Title: Canis lupus Microfibril associated protein 2 (MFAP2)

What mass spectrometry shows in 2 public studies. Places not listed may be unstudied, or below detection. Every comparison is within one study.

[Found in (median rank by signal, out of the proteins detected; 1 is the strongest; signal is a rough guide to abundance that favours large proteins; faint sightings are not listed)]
• mammary tumor — rank 150 of 2000 (1 study)
• cerebrospinal fluid — rank 340 of 1000 (1 study)

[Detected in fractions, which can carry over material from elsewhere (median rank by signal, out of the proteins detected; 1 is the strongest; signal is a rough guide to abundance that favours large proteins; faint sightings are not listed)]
• cerebrospinal fluid, depleted of abundant proteins — rank 210 of 1100 (1 study)
• cerebrospinal fluid, extracellular vesicles — rank 280 of 1300 (1 study)
• cerebrospinal fluid, SEC fraction 5 — rank 340 of 1200 (1 study)